== TGGT1_259260, membrane protein FtsH1 in Toxoplasma gondii ==

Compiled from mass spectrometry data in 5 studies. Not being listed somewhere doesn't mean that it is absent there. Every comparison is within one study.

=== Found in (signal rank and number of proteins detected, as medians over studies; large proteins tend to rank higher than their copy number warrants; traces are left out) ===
* tachyzoites	#530 of 4400 (3 studies, 480 to 880)
* cultured cells	#890 of 2600 (1 study)

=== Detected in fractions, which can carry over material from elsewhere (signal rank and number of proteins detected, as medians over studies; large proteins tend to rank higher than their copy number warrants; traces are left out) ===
* tachyzoites, cytoskeleton	#280 of 980 (1 study)

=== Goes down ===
* Toxoplasma gondii GT1 tachyzoites purified from infected human foreskin fibroblast cultures | iron depletion (deferoxamine) vs control | 1.9× (n=3)